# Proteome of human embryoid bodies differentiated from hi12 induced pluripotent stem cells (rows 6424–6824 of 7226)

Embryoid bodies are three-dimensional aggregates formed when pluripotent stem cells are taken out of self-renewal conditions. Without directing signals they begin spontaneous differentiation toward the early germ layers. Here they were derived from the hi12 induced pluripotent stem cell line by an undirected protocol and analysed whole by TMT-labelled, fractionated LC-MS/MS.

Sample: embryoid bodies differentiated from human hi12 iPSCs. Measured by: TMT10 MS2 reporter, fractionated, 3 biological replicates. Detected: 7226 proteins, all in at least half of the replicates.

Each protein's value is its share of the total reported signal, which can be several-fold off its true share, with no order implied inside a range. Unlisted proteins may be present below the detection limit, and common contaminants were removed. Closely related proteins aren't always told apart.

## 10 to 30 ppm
- ABCC10 ATP-binding cassette sub-family C member 10 [Q5T3U5]
- ABHD14B Putative protein-lysine deacylase ABHD14B [Q96IU4]
- ARHGEF10L Rho guanine nucleotide exchange factor 10-like protein [Q9HCE6]
- ATRIP ATR-interacting protein [Q8WXE1]
- CCDC82 Coiled-coil domain-containing protein 82 [Q8N4S0]
- CEP152 Centrosomal protein of 152 kDa [O94986]
- CFI Complement factor I [P05156]
- CTDSP1/CTDSPL Carboxy-terminal domain RNA polymerase II polypeptide A small phosphatase 1 [Q9GZU7]
- DCAF16 DDB1- and CUL4-associated factor 16 [Q9NXF7]
- EIF2AK3 Eukaryotic translation initiation factor 2-alpha kinase 3 [Q9NZJ5]
- ERCC3 General transcription and DNA repair factor IIH helicase/translocase subunit XPB [P19447]
- FHDC1 FH2 domain-containing protein 1 [Q9C0D6]
- GPATCH2 G patch domain-containing protein 2 [Q9NW75]
- HAPLN3 Hyaluronan and proteoglycan link protein 3 [Q96S86]
- HPS5 BLOC-2 complex member HPS5 [Q9UPZ3]
- ITFG2 KICSTOR complex protein ITFG2 [Q969R8]
- JUN Transcription factor Jun [P05412]
- KANSL1 KAT8 regulatory NSL complex subunit 1 [Q7Z3B3]
- KRT20 Keratin, type I cytoskeletal 20 [P35900]
- LENG1 Leukocyte receptor cluster member 1 [Q96BZ8]
- LRCH1 Leucine-rich repeat and calponin homology domain-containing protein 1 [Q9Y2L9]
- MED24 Mediator of RNA polymerase II transcription subunit 24 [O75448]
- MEGF8 Multiple epidermal growth factor-like domains protein 8 [Q7Z7M0]
- MIPOL1 Mirror-image polydactyly gene 1 protein [Q8TD10]
- MLF1 Myeloid leukemia factor 1 [P58340]
- MLST8 Target of rapamycin complex subunit LST8 [Q9BVC4]
- MRPS33 Small ribosomal subunit protein mS33 [Q9Y291]
- NAV3 Neuron navigator 3 [Q8IVL0]
- NEDD4 E3 ubiquitin-protein ligase NEDD4 [P46934]
- NFE2L1 Endoplasmic reticulum membrane sensor NFE2L1 [Q14494]
- NSMAF Protein FAN [Q92636]
- OGFOD3 2-oxoglutarate and iron-dependent oxygenase domain-containing protein 3 [Q6PK18]
- OSBPL6 Oxysterol-binding protein-related protein 6 [Q9BZF3]
- PDSS2 All trans-polyprenyl-diphosphate synthase PDSS2 [Q86YH6]
- POLE4 DNA polymerase epsilon subunit 4 [Q9NR33]
- POT1 Protection of telomeres protein 1 [Q9NUX5]
- PROM1 Prominin-1 [O43490]
- PSMG3 Proteasome assembly chaperone 3 [Q9BT73]
- REEP4 Receptor expression-enhancing protein 4 [Q9H6H4]
- RENBP N-acylglucosamine 2-epimerase [P51606]
- SEC11C Signal peptidase complex catalytic subunit SEC11C [Q9BY50]
- SFRP1 Secreted frizzled-related protein 1 [Q8N474]
- SIAE Sialate O-acetylesterase [Q9HAT2]
- SMO Protein smoothened [Q99835]
- SNAPC4 snRNA-activating protein complex subunit 4 [Q5SXM2]
- SORCS2 VPS10 domain-containing receptor SorCS2 [Q96PQ0]
- SOX5/SOX6 Transcription factor SOX-5 [P35711]
- SSX2IP Afadin- and alpha-actinin-binding protein [Q9Y2D8]
- TCEAL1 Transcription elongation factor A protein-like 1 [Q15170]
- TMEM120A Transmembrane protein 120A [Q9BXJ8]
- TMT1B Thiol S-methyltransferase TMT1B [Q6UX53]
- ZNF507 Zinc finger protein 507 [Q8TCN5]

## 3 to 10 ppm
- ABAT 4-aminobutyrate aminotransferase, mitochondrial [P80404]
- ABCD4 Lysosomal cobalamin transporter ABCD4 [O14678]
- ACTR3B Actin-related protein 3B [Q9P1U1]
- ADAM15 Disintegrin and metalloproteinase domain-containing protein 15 [Q13444]
- ADCY9 Adenylate cyclase type 9 [O60503]
- AFAP1L2 Actin filament-associated protein 1-like 2 [Q8N4X5]
- AFM Afamin [P43652]
- AP1S2 AP-1 complex subunit sigma-2 [P56377]
- AP5B1 AP-5 complex subunit beta-1 [Q2VPB7]
- AP5S1 AP-5 complex subunit sigma-1 [Q9NUS5]
- AP5Z1 AP-5 complex subunit zeta-1 [O43299]
- APOBEC3C DNA dC->dU-editing enzyme APOBEC-3C [Q9NRW3]
- APOD Apolipoprotein D [P05090]
- ARHGAP23 Rho GTPase-activating protein 23 [Q9P227]
- ARHGAP26 Rho GTPase-activating protein 26 [Q9UNA1]
- ARHGAP39 Rho GTPase-activating protein 39 [Q9C0H5]
- ARHGEF19 Rho guanine nucleotide exchange factor 19 [Q8IW93]
- ARID5B AT-rich interactive domain-containing protein 5B [Q14865]
- ARMH3 Armadillo-like helical domain-containing protein 3 [Q5T2E6]
- ASCC2 Activating signal cointegrator 1 complex subunit 2 [Q9H1I8]
- ATP11A Phospholipid-transporting ATPase IH [P98196]
- ATP5MJ ATP synthase F(0) complex subunit j, mitochondrial [P56378]
- ATP7A Copper-transporting ATPase 1 [Q04656]
- AZGP1 Zinc-alpha-2-glycoprotein [P25311]
- AZI2 5-azacytidine-induced protein 2 [Q9H6S1]
- BAK1 Bcl-2 homologous antagonist/killer [Q16611]
- BCL7C B-cell CLL/lymphoma 7 protein family member C [Q8WUZ0]
- BCL9 B-cell CLL/lymphoma 9 protein [O00512]
- BET1 BET1 homolog [O15155]
- BLOC1S3 Biogenesis of lysosome-related organelles complex 1 subunit 3 [Q6QNY0]
- BLOC1S4 Biogenesis of lysosome-related organelles complex 1 subunit 4 [Q9NUP1]
- BLTP1 Bridge-like lipid transfer protein family member 1 [Q2LD37]
- BNC2 Zinc finger protein basonuclin-2 [Q6ZN30]
- BNIP3 BCL2/adenovirus E1B 19 kDa protein-interacting protein 3 [Q12983]
- BRI3BP BRI3-binding protein [Q8WY22]
- C14orf119 Uncharacterized protein C14orf119 [Q9NWQ9]
- C1GALT1C1 C1GALT1-specific chaperone 1 [Q96EU7]
- CAMKK2 Calcium/calmodulin-dependent protein kinase kinase 2 [Q96RR4]
- CARD11 Caspase recruitment domain-containing protein 11 [Q9BXL7]
- CASZ1 Zinc finger protein castor homolog 1 [Q86V15]
- CCDC14 Coiled-coil domain-containing protein 14 [Q49A88]
- CCNDBP1 Cyclin-D1-binding protein 1 [O95273]
- CD99L2 CD99 antigen-like protein 2 [Q8TCZ2]
- CDC42EP3 Cdc42 effector protein 3 [Q9UKI2]
- CDC6 Cell division control protein 6 homolog [Q99741]
- CDPF1 Cysteine-rich DPF motif domain-containing protein 1 [Q6NVV7]
- CDR2L Cerebellar degeneration-related protein 2-like [Q86X02]
- CHCHD5 Coiled-coil-helix-coiled-coil-helix domain-containing protein 5 [Q9BSY4]
- CHPF Chondroitin sulfate synthase 2 [Q8IZ52]
- CIAO2B Cytosolic iron-sulfur assembly component 2B [Q9Y3D0]
- CIAO3 Cytosolic iron-sulfur assembly component 3 [Q9H6Q4]
- CIBAR1 CBY1-interacting BAR domain-containing protein 1 [A1XBS5]
- CLCN3 H(+)/Cl(-) exchange transporter 3 [P51790]
- CLDND1 Claudin domain-containing protein 1 [D6RC11]
- CMC2 COX assembly mitochondrial protein 2 homolog [Q9NRP2]
- COA1 Cytochrome c oxidase assembly factor 1 homolog [Q9GZY4]
- COL4A5 Collagen alpha-5(IV) chain [P29400]
- COMMD7 COMM domain-containing protein 7 [Q86VX2]
- COPRS Coordinator of PRMT5 and differentiation stimulator [H9KV77]
- CORO2B Coronin-2B [Q9UQ03]
- CPT1C Palmitoyl thioesterase CPT1C [Q8TCG5]
- CREB3L1 Cyclic AMP-responsive element-binding protein 3-like protein 1 [Q96BA8]
- CRY1 Cryptochrome-1 [Q16526]
- CTDSP2 Carboxy-terminal domain RNA polymerase II polypeptide A small phosphatase 2 [O14595]
- CTNNAL1 Alpha-catulin [Q9UBT7]
- CUL9 Cullin-9 [Q8IWT3]
- DALRD3 DALR anticodon-binding domain-containing protein 3 [Q5D0E6]
- DCLK2 Serine/threonine-protein kinase DCLK2 [Q8N568]
- DDHD1 Phospholipase DDHD1 [Q8NEL9]
- DENND11 DENN domain-containing protein 11 [A4D1U4]
- DES Desmin [P17661]
- DGKE Diacylglycerol kinase epsilon [P52429]
- DGKH Diacylglycerol kinase eta [Q86XP1]
- DHX32 Putative pre-mRNA-splicing factor ATP-dependent RNA helicase DHX32 [Q7L7V1]
- DIS3L DIS3-like exonuclease 1 [Q8TF46]
- DNAJC15 DnaJ homolog subfamily C member 15 [Q9Y5T4]
- DOP1A Protein DOP1A [Q5JWR5]
- DOT1L Histone-lysine N-methyltransferase, H3 lysine-79 specific [Q8TEK3]
- DPP8 Dipeptidyl peptidase 8 [Q6V1X1]
- DUS1L tRNA-dihydrouridine(16/17) synthase [NAD(P)(+)]-like [Q6P1R4]
- DYNC2LI1 Cytoplasmic dynein 2 light intermediate chain 1 [Q8TCX1]
- DYSF Dysferlin [O75923]
- EDEM3 ER degradation-enhancing alpha-mannosidase-like protein 3 [Q9BZQ6]
- EHHADH Peroxisomal bifunctional enzyme [Q08426]
- EIF3CL Eukaryotic translation initiation factor 3 subunit C-like protein [B5ME19]
- ELP6 Elongator complex protein 6 [Q0PNE2]
- ENDOG Endonuclease G, mitochondrial [Q14249]
- ENPP2 Autotaxin [Q13822]
- ENTPD6 Ectonucleoside triphosphate diphosphohydrolase 6 [O75354]
- ERBB4 Receptor tyrosine-protein kinase erbB-4 [Q15303]
- ERG28 Ergosterol biosynthetic protein 28 homolog [Q9UKR5]
- ERGIC2 Endoplasmic reticulum-Golgi intermediate compartment protein 2 [Q96RQ1]
- EVI5L EVI5-like protein [Q96CN4]
- EXOC6 Exocyst complex component 6 [Q8TAG9]
- FAM117B Protein FAM117B [Q6P1L5]
- FAM204A Protein FAM204A [Q9H8W3]
- FBXL12 F-box/LRR-repeat protein 12 [Q9NXK8]
- FBXW8 F-box/WD repeat-containing protein 8 [Q8N3Y1]
- FEM1B Protein fem-1 homolog B [Q9UK73]
- FEZ2 Fasciculation and elongation protein zeta-2 [Q9UHY8]
- FHIP1A FHF complex subunit HOOK-interacting protein 1A [Q05DH4]
- FOSB Protein FosB [P53539]
- FRMD3 FERM domain-containing protein 3 [A2A2Y4]
- FZR1 Fizzy-related protein homolog [Q9UM11]
- GALNT10 Polypeptide N-acetylgalactosaminyltransferase 10 [Q86SR1]
- GALNT3 Polypeptide N-acetylgalactosaminyltransferase 3 [Q14435]
- GALNT6 Polypeptide N-acetylgalactosaminyltransferase 6 [Q8NCL4]
- GATC Glutamyl-tRNA(Gln) amidotransferase subunit C, mitochondrial [O43716]
- GDE1 Glycerophosphodiester phosphodiesterase 1 [Q9NZC3]
- GDPGP1 GDP-D-glucose phosphorylase 1 [Q6ZNW5]
- GLCCI1 Glucocorticoid-induced transcript 1 protein [Q86VQ1]
- GLIPR1 Glioma pathogenesis-related protein 1 [P48060]
- GNA14 Guanine nucleotide-binding protein subunit alpha-14 [O95837]
- GNAI1 Guanine nucleotide-binding protein G(i) subunit alpha-1 [P63096]
- GON4L GON-4-like protein [Q3T8J9]
- GPBP1 Vasculin [Q86WP2]
- GPRIN1 G protein-regulated inducer of neurite outgrowth 1 [Q7Z2K8]
- GRAMD1B Protein Aster-B [Q3KR37]
- GRB7 Growth factor receptor-bound protein 7 [Q14451]
- GTF2H4 General transcription factor IIH subunit 4 [Q92759]
- GTF3A Transcription factor IIIA [Q92664]
- GTSE1 G2 and S phase-expressed protein 1 [Q9NYZ3]
- HACD1 Very-long-chain (3R)-3-hydroxyacyl-CoA dehydratase 1 [B0YJ81]
- HDHD5 Haloacid dehalogenase-like hydrolase domain-containing 5 [Q9BXW7]
- HSD17B11 Estradiol 17-beta-dehydrogenase 11 [Q8NBQ5]
- HSPB6 Heat shock protein beta-6 [O14558]
- HYI Putative hydroxypyruvate isomerase [Q5T013]
- IFI35 Interferon-induced 35 kDa protein [P80217]
- IFNGR1 Interferon gamma receptor 1 [P15260]
- IFT122 Intraflagellar transport protein 122 homolog [Q9HBG6]
- IFT57 Intraflagellar transport protein 57 homolog [Q9NWB7]
- IFT70A Intraflagellar transport protein 70A [Q86WT1]
- IGFBP4 Insulin-like growth factor-binding protein 4 [P22692]
- ILDR2 Immunoglobulin-like domain-containing receptor 2 [Q71H61]
- IP6K1 Inositol hexakisphosphate kinase 1 [Q92551]
- ITGA11 Integrin alpha-11 [Q9UKX5]
- ITPKC Inositol-trisphosphate 3-kinase C [Q96DU7]
- JMJD4 2-oxoglutarate and iron-dependent oxygenase JMJD4 [Q9H9V9]
- KAT2A Histone acetyltransferase KAT2A [Q92830]
- KCTD18 BTB/POZ domain-containing protein KCTD18 [Q6PI47]
- KHDRBS2 KH domain-containing, RNA-binding, signal transduction-associated protein 2 [Q5VWX1]
- KHNYN Protein KHNYN [O15037]
- KIAA1549 UPF0606 protein KIAA1549 [Q9HCM3]
- KIAA1586 E3 SUMO-protein ligase KIAA1586 [Q9HCI6]
- KLHDC4 Kelch domain-containing protein 4 [Q8TBB5]
- KLHL11 Kelch-like protein 11 [Q9NVR0]
- KLHL21 Kelch-like protein 21 [Q9UJP4]
- KLHL42 Kelch-like protein 42 [Q9P2K6]
- KLRG2 Killer cell lectin-like receptor subfamily G member 2 [A4D1S0]
- L3MBTL2 Lethal(3)malignant brain tumor-like protein 2 [Q969R5]
- LAMTOR5 Ragulator complex protein LAMTOR5 [O43504]
- LARP1B La-related protein 1B [Q659C4]
- LGALS8 Galectin-8 [O00214]
- LIMK2 LIM domain kinase 2 [P53671]
- LIN7A Protein lin-7 homolog A [O14910]
- LIPE Hormone-sensitive lipase [Q05469]
- LNX2 Ligand of Numb protein X 2 [Q8N448]
- LOXL1 Lysyl oxidase homolog 1 [Q08397]
- LPCAT4 Lysophospholipid acyltransferase LPCAT4 [Q643R3]
- LRRC4B Leucine-rich repeat-containing protein 4B [Q9NT99]
- LTO1 Protein LTO1 homolog [Q8WV07]
- LYZ Lysozyme C [P61626]
- MAB21L1 Putative nucleotidyltransferase MAB21L1 [Q13394]
- MADD MAP kinase-activating death domain protein [Q8WXG6]
- MAGI3 Membrane-associated guanylate kinase, WW and PDZ domain-containing protein 3 [Q5TCQ9]
- MAP3K2 Mitogen-activated protein kinase kinase kinase 2 [Q9Y2U5]
- MAP6 Microtubule-associated protein 6 [Q96JE9]
- MAPK1IP1L MAPK-interacting and spindle-stabilizing protein-like [Q8NDC0]
- MAPKAP1 Target of rapamycin complex 2 subunit MAPKAP1 [Q9BPZ7]
- MAST2 Microtubule-associated serine/threonine-protein kinase 2 [Q6P0Q8]
- MBOAT2 Membrane-bound glycerophospholipid O-acyltransferase 2 [Q6ZWT7]
- MCAT Malonyl-CoA-acyl carrier protein transacylase, mitochondrial [Q8IVS2]
- MCL1 Induced myeloid leukemia cell differentiation protein Mcl-1 [Q07820]
- MCUB Calcium uniporter regulatory subunit MCUb, mitochondrial [Q9NWR8]
- MED10 Mediator of RNA polymerase II transcription subunit 10 [Q9BTT4]
- MED26 Mediator of RNA polymerase II transcription subunit 26 [O95402]
- MELTF Melanotransferrin [P08582]
- METTL18 Histidine protein methyltransferase 1 homolog [O95568]
- MFSD10 Major facilitator superfamily domain-containing protein 10 [Q14728]
- MGARP Protein MGARP [Q8TDB4]
- MGAT2 Alpha-1,6-mannosyl-glycoprotein 2-beta-N-acetylglucosaminyltransferase [Q10469]
- MLLT11 Protein AF1q [Q13015]
- MPP7 MAGUK p55 subfamily member 7 [Q5T2T1]
- MRPL23 Large ribosomal subunit protein uL23m [Q16540]
- MRPL32 Large ribosomal subunit protein bL32m [Q9BYC8]
- MST1R Macrophage-stimulating protein receptor [Q04912]
- MTARC2 Mitochondrial amidoxime reducing component 2 [Q969Z3]
- MTFR1 Mitochondrial fission regulator 1 [Q15390]
- MTG2 Mitochondrial ribosome-associated GTPase 2 [Q9H4K7]
- MYC Myc proto-oncogene protein [P01106]
- MYH11 Myosin-11 [P35749]
- NADK NAD kinase [O95544]
- NAT1 Arylamine N-acetyltransferase 1 [P18440]
- NCBP2AS2 Protein NCBP2AS2 [Q69YL0]
- NCKAP5L Nck-associated protein 5-like [Q9HCH0]
- NDEL1 Nuclear distribution protein nudE-like 1 [Q9GZM8]
- NEGR1 Neuronal growth regulator 1 [Q7Z3B1]
- NFYA Nuclear transcription factor Y subunit alpha [P23511]
- NFYB Nuclear transcription factor Y subunit beta [P25208]
- NHS Actin remodeling regulator NHS [Q6T4R5]
- NLGN3 Neuroligin-3 [Q9NZ94]
- NME4 Nucleoside diphosphate kinase, mitochondrial [O00746]
- NMNAT1 Nicotinamide/nicotinic acid mononucleotide adenylyltransferase 1 [Q9HAN9]
- NPR2/NPR1 Atrial natriuretic peptide receptor 2 [P20594]
- NT5DC3 5'-nucleotidase domain-containing protein 3 [Q86UY8]
- NUS1 Dehydrodolichyl diphosphate synthase complex subunit NUS1 [Q96E22]
- ORAI1 Calcium release-activated calcium channel protein 1 [Q96D31]
- ORC1 Origin recognition complex subunit 1 [Q13415]
- OTUD3 OTU domain-containing protein 3 [Q5T2D3]
- PACS2 Phosphofurin acidic cluster sorting protein 2 [Q86VP3]
- PANK3 Pantothenate kinase 3 [Q9H999]
- PCDHB8/PCDHB16/PCDHB7/… Protocadherin beta-8 [Q9UN66]
- PDK2 [Pyruvate dehydrogenase (acetyl-transferring)] kinase isozyme 2, mitochondrial [Q15119]
- PDPK1/PDPK2P 3-phosphoinositide-dependent protein kinase 1 [O15530]
- PHC2 Polyhomeotic-like protein 2 [Q8IXK0]
- PHF20 PHD finger protein 20 [Q9BVI0]
- PHLDA2 Pleckstrin homology-like domain family A member 2 [Q53GA4]
- PI4K2B Phosphatidylinositol 4-kinase type 2-beta [Q8TCG2]
- PIEZO1 Piezo-type mechanosensitive ion channel component 1 [Q92508]
- PKMYT1 Membrane-associated tyrosine- and threonine-specific cdc2-inhibitory kinase [Q99640]
- PKP3 Plakophilin-3 [Q9Y446]
- PLEKHG1 Pleckstrin homology domain-containing family G member 1 [Q9ULL1]
- PLTP Phospholipid transfer protein [P55058]
- POLR1H DNA-directed RNA polymerase I subunit RPA12 [Q9P1U0]
- PON2 Serum paraoxonase/arylesterase 2 [Q15165]
- PPM1H Protein phosphatase 1H [Q9ULR3]
- PPP1R11 E3 ubiquitin-protein ligase PPP1R11 [O60927]
- PPP1R37 Protein phosphatase 1 regulatory subunit 37 [O75864]
- PRKAR1B cAMP-dependent protein kinase type I-beta regulatory subunit [P31321]
- PRKCQ Protein kinase C theta type [Q04759]
- PRSS23 Serine protease 23 [O95084]
- PSEN1 Presenilin-1 [P49768]
- PTGR3 Prostaglandin reductase 3 [Q8N4Q0]
- PTX3 Pentraxin-related protein PTX3 [P26022]
- PWWP3A PWWP domain-containing DNA repair factor 3A [Q2TAK8]
- PXK PX domain-containing protein kinase-like protein [Q7Z7A4]
- R3HDM2 R3H domain-containing protein 2 [Q9Y2K5]
- RAB20 Ras-related protein Rab-20 [Q9NX57]
- RAB3A Ras-related protein Rab-3A [P20336]
- RASSF1 Ras association domain-containing protein 1 [Q9NS23]
- RBAK RB-associated KRAB zinc finger protein [Q9NYW8]
- RFX7 DNA-binding protein RFX7 [Q2KHR2]
- RHOBTB3 Rho-related BTB domain-containing protein 3 [O94955]
- RING1 E3 ubiquitin-protein ligase RING1 [Q06587]
- RIOK2 Serine/threonine-protein kinase RIO2 [Q9BVS4]
- RNPC3 RNA-binding region-containing protein 3 [Q96LT9]
- ROGDI Protein rogdi homolog [Q9GZN7]
- RPP40 Ribonuclease P protein subunit p40 [O75818]
- RSPRY1 RING finger and SPRY domain-containing protein 1 [Q96DX4]
- SCD5 Stearoyl-CoA desaturase 5 [Q86SK9]
- SELENOM Selenoprotein M [Q8WWX9]
- SELENON Selenoprotein N [Q9NZV5]
- SEMA3A Semaphorin-3A [Q14563]
- SERINC3 Serine incorporator 3 [Q13530]
- SESN2 Sestrin-2 [P58004]
- SH3GL3 Endophilin-A3 [Q99963]
- SIDT2 SID1 transmembrane family member 2 [Q8NBJ9]
- SIGMAR1 Sigma non-opioid intracellular receptor 1 [Q99720]
- SIKE1 Suppressor of IKBKE 1 [Q9BRV8]
- SLC30A5 Proton-coupled zinc antiporter SLC30A5 [Q8TAD4]
- SLC38A7 Sodium-coupled neutral amino acid transporter 7 [Q9NVC3]
- SLC39A11 Zinc transporter ZIP11 [Q8N1S5]
- SLC7A11 Cystine/glutamate transporter [Q9UPY5]
- SLC9A6 Sodium/hydrogen exchanger 6 [Q92581]
- SLC9A7 Sodium/hydrogen exchanger 7 [Q96T83]
- SMARCA2 SWI/SNF-related matrix-associated actin-dependent regulator of chromatin subfamily A member 2 [P51531]
- SMOC1 SPARC-related modular calcium-binding protein 1 [Q9H4F8]
- SMPD1 Sphingomyelin phosphodiesterase [P17405]
- SNAPC5 snRNA-activating protein complex subunit 5 [O75971]
- SNRPE Small nuclear ribonucleoprotein E [P62304]
- SNTA1 Alpha-1-syntrophin [Q13424]
- SOS1 Son of sevenless homolog 1 [Q07889]
- SPNS1 Protein spinster homolog 1 [Q9H2V7]
- SPRYD7 SPRY domain-containing protein 7 [Q5W111]
- SRSF8 Serine/arginine-rich splicing factor 8 [Q9BRL6]
- STAMBPL1 AMSH-like protease [Q96FJ0]
- STARD4 StAR-related lipid transfer protein 4 [Q96DR4]
- STK11IP Serine/threonine-protein kinase 11-interacting protein [Q8N1F8]
- STK17B Serine/threonine-protein kinase 17B [O94768]
- STK32C Serine/threonine-protein kinase 32C [Q86UX6]
- STX10 Syntaxin-10 [O60499]
- STX16 Syntaxin-16 [O14662]
- STX1B Syntaxin-1B [P61266]
- SUCO SUN domain-containing ossification factor [Q9UBS9]
- SULT1A4/SULT1A3/SULT1A1 Sulfotransferase 1A4 [P0DMN0]
- SUPT20H Transcription factor SPT20 homolog [Q8NEM7]
- SYN1 Synapsin-1 [P17600]
- SYNGR1 Synaptogyrin-1 [O43759]
- TAF8 Transcription initiation factor TFIID subunit 8 [Q7Z7C8]
- TANGO2 Transport and Golgi organization protein 2 homolog [Q6ICL3]
- TBC1D10A TBC1 domain family member 10A [Q9BXI6]
- TBC1D16 TBC1 domain family member 16 [Q8TBP0]
- TBCEL Tubulin-specific chaperone cofactor E-like protein [Q5QJ74]
- TEK Angiopoietin-1 receptor [Q02763]
- TEP1 Telomerase protein component 1 [Q99973]
- TEX264 Testis-expressed protein 264 [Q9Y6I9]
- TFB1M Dimethyladenosine transferase 1, mitochondrial [Q8WVM0]
- TFDP1 Transcription factor Dp-1 [Q14186]
- TFPI Tissue factor pathway inhibitor [P10646]
- THEM6 Protein THEM6 [Q8WUY1]
- THY1 Thy-1 membrane glycoprotein [P04216]
- TIMM17B Mitochondrial import inner membrane translocase subunit Tim17-B [O60830]
- TIMM29 Mitochondrial import inner membrane translocase subunit Tim29 [Q9BSF4]
- TMCO6 Transmembrane and coiled-coil domain-containing protein 6 [Q96DC7]
- TMEM161A Transmembrane protein 161A [Q9NX61]
- TMEM165 Putative divalent cation/proton antiporter TMEM165 [Q9HC07]
- TMEM179B Transmembrane protein 179B [Q7Z7N9]
- TMEM205 Transmembrane protein 205 [Q6UW68]
- TMEM231 Transmembrane protein 231 [Q9H6L2]
- TMEM50A Transmembrane protein 50A [O95807]
- TMEM59 Transmembrane protein 59 [Q9BXS4]
- TMEM63B Mechanosensitive cation channel TMEM63B [Q5T3F8]
- TMEM67 Meckelin [Q5HYA8]
- TNFRSF1A Tumor necrosis factor receptor superfamily member 1A [P19438]
- TRAF3IP2 E3 ubiquitin ligase TRAF3IP2 [O43734]
- TRAF4 TNF receptor-associated factor 4 [Q9BUZ4]
- TRAK1 Trafficking kinesin-binding protein 1 [Q9UPV9]
- TRIM37 E3 ubiquitin-protein ligase TRIM37 [O94972]
- TRIM47 E3 ubiquitin-protein ligase TRIM47 [Q96LD4]
- TRIM6 Tripartite motif-containing protein 6 [Q9C030]
- TRIT1 tRNA dimethylallyltransferase [Q9H3H1]
- TRPM4 Transient receptor potential cation channel subfamily M member 4 [Q8TD43]
- TSC22D4 TSC22 domain family protein 4 [Q9Y3Q8]
- TSPAN31 Tetraspanin-31 [Q12999]
- TTC19 Tetratricopeptide repeat protein 19, mitochondrial [Q6DKK2]
- TUBGCP6 Gamma-tubulin complex component 6 [Q96RT7]
- TULP3 Tubby-related protein 3 [O75386]
- UBIAD1 UbiA prenyltransferase domain-containing protein 1 [Q9Y5Z9]
- UBOX5 RING finger protein 37 [O94941]
- UEVLD Ubiquitin-conjugating enzyme E2 variant 3 [Q8IX04]
- UMAD1 UBAP1-MVB12-associated (UMA)-domain containing protein 1 [C9J7I0]
- USP42 Ubiquitin carboxyl-terminal hydrolase 42 [Q9H9J4]
- UTP23 rRNA-processing protein UTP23 homolog [Q9BRU9]
- VPS13D Intermembrane lipid transfer protein VPS13D [Q5THJ4]
- VPS37B Vacuolar protein sorting-associated protein 37B [Q9H9H4]
- VWF von Willebrand factor [P04275]
- WDR19 WD repeat-containing protein 19 [Q8NEZ3]
- WDR89 WD repeat-containing protein 89 [Q96FK6]
- WDTC1 WD and tetratricopeptide repeats protein 1 [Q8N5D0]
- YIPF3 Protein YIPF3 [Q9GZM5]
- YJU2B Probable splicing factor YJU2B [P13994]
- ZFP91 E3 ubiquitin-protein ligase ZFP91 [Q96JP5]
- ZMAT5 Zinc finger matrin-type protein 5 [Q9UDW3]
- ZNF280D Zinc finger protein 280D [Q6N043]
- ZNF445 Zinc finger protein 445 [P59923]
- ZNF511 Zinc finger protein 511 [Q8NB15]
- ZNF544 Zinc finger protein 544 [Q6NX49]
- ZNF580 Zinc finger protein 580 [Q9UK33]
- ZSCAN21 Zinc finger and SCAN domain-containing protein 21 [Q9Y5A6]